# ACSM4 (Acyl-coenzyme A synthetase ACSM4, mitochondrial) in Sus scrofa

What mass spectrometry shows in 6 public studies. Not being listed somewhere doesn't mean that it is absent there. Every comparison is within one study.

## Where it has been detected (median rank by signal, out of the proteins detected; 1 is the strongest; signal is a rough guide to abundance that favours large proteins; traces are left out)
- kidney | no. 190 of 3300 (1 study)
- liver | no. 220 of 3700 (2 studies, 53 to 380)
- glomerulus | no. 400 of 1400 (1 study)

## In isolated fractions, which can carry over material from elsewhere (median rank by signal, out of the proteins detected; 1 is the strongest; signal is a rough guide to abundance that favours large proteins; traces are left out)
- liver, cytosol | no. 57 of 1300 (1 study)
- liver, microsomes | no. 140 of 1600 (1 study)
- liver, microsomes | no. 300 of 1800 (1 study)
- kidney, cytosol | no. 440 of 1600 (1 study)